## Rattus norvegicus Cpd (Carboxypeptidase D)

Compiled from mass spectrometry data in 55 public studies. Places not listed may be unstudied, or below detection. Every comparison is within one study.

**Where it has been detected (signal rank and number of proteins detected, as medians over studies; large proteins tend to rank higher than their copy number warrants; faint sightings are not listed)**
  submandibular gland; #280 of 4700 (1 study)
  prostate; #540 of 3900 (1 study)
  neurointermediate lobe of pituitary; #800 of 7400 (2 studies, 760 to 840)
  INS-1E cells; #810 of 6300 (2 studies, 470 to 1200)
  INS-1 832/13 cells; #590 of 3200 (1 study)
  R28 cells; #850 of 4200 (1 study)
  RCS cells; #800 of 3400 (1 study)
  cardiomyocytes; #950 of 4000 (3 studies, 830 to 1100)
  primitive heart tube; #1300 of 7100 (1 study)
  bone marrow mesenchymal stromal cells; #1400 of 7300 (1 study)
  INS-1 cells; #1200 of 5000 (1 study)
  left atrium; #1400 of 5600 (1 study)
  right atrium; #1400 of 5700 (1 study)
  Sertoli cells; #1400 of 4400 (1 study)
  oligodendrocyte precursor cells; #1200 of 3400 (1 study)
  cardiac fibroblasts; #1200 of 2800 (1 study)
  cortical neurons; #1500 of 4700 (1 study)
  lateral septum; #1400 of 3800 (1 study)
  hippocampus; #2000 of 6800 (4 studies, 1700 to 3900)
  heart primordium; #2100 of 7200 (1 study)
  cardiomyocyte-neuron co-culture; #1300 of 2500 (1 study)
  brain; #1500 of 3200 (3 studies, 1100 to 3300)
  spinal cord; #2100 of 6200 (3 studies, 560 to 3800)
  atrial cardiomyocytes; #1800 of 4400 (1 study)
  frontal cortex; #2200 of 6700 (1 study)
  spermatocytes; #1900 of 4300 (1 study)
  cultured neuronal cells; #2300 of 6300 (1 study)
  trigeminal ganglion; #2100 of 4800 (1 study)
  kidney; #2700 of 7300 (3 studies, 1700 to 3100)
  medial prefrontal cortex; #2200 of 4500 (1 study)
  right ventricle; #2500 of 5300 (1 study)
  testis; #1900 of 2900 (1 study)
  astrocytes; #2100 of 3700 (1 study)
  left ventricle; #2600 of 5400 (1 study)
  spleen; #1800 of 2600 (1 study)
  spermatids; #2300 of 4200 (1 study)
  nucleus accumbens; #2900 of 5900 (2 studies, 2700 to 3200)
  liver; #2600 of 4600 (3 studies, 1500 to 2700)
  glomerulus; #3000 of 6200 (1 study)
  NR8383 cells; #3100 of 6000 (1 study)
  PC12 cells; #2400 of 3600 (1 study)
  heart; #2700 of 4400 (5 studies, 1900 to 3100)
  lung; #3300 of 6400 (2 studies, 1800 to 4700)
  kidney tubules; #3400 of 5900 (1 study)

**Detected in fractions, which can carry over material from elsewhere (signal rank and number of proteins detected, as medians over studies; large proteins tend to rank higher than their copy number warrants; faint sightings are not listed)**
  L6 myoblasts, membranes; #560 of 6200 (1 study)
  INS-1E cells, membranes; #760 of 9300 (1 study)
  cardiomyocytes, membranes and myofilaments; #310 of 1500 (1 study)
  cultured neurons, membranes; #540 of 2300 (1 study)
  right ventricle, mitochondria; #580 of 2500 (1 study)
  frontal cortex, synaptosomes; #1500 of 6700 (1 study)
  liver, microsomes; #1400 of 5400 (1 study)
  INS-1E cells, nucleus; #1900 of 9300 (1 study)

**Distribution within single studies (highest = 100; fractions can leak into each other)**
  left atrium 100, right atrium 97, right ventricle 34, left ventricle 27
  fractions of INS-1E cells: membranes 100, whole 69, nucleus 42, cytoplasm 4

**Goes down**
  membrane-enriched fraction of rat L6 myoblast cell line differentiated into myotubes | 3 days of differentiation vs undifferentiated myoblasts | 1.3× (n=3)
  membrane-enriched fraction of rat L6 myoblast cell line differentiated into myotubes | 7-day myotubes vs undifferentiated myoblasts | 1.7× (n=3)
  neonatal rat ventricular myocytes in culture | Tbx18 transduction vs GFP transduction | 1.3× (n=5)

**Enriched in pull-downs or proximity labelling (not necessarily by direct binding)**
  streptavidin pull-downs of pacSph-labelled sphingolipid-protein complexes from Sgpl1-knockout rat Ins1E cells | UV crosslinking vs no UV, after pacSph labelling | 4.2× (n=4, technical repeats)

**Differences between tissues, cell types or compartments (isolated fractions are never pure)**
  Rattus norvegicus | cardiac fibroblasts vs cardiomyocytes | 1.6× lower (n=3)
  Rattus norvegicus INS-1E cells | cytoplasm vs total lysate | 23× lower (n=3)
  Rattus norvegicus INS-1E cells | nucleus vs total lysate | 1.7× lower (n=3)
  heart tissue of rats | left atrium vs left ventricle | 3.3× higher (n=3)
  heart tissue of rats | right atrium vs right ventricle | 2.8× higher (n=3)

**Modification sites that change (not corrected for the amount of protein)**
  T1366 phosphorylation (Q9JHW1): differentiated rat L6 myotubes | hyperosmotic stress vs untreated | 2× lower (n=3)
  T1368 phosphorylation (Q9JHW1): differentiated rat L6 myotubes | hyperosmotic stress vs untreated | 2× lower (n=3)